mscL Large-conductance mechanosensitive channel in Vibrio cholerae [Q9KLX9]

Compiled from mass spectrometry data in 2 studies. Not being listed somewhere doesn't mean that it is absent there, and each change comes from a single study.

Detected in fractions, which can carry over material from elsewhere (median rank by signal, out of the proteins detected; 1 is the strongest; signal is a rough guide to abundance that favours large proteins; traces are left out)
• cultured cells, membranes | rank 260 of 1700 (1 study)

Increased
• rpoN knockout vs wild type, in Vibrio cholerae cells: 1.6-fold (n=4)
• luxO knockout vs wild type, in Vibrio cholerae cells: 1.5-fold (n=4)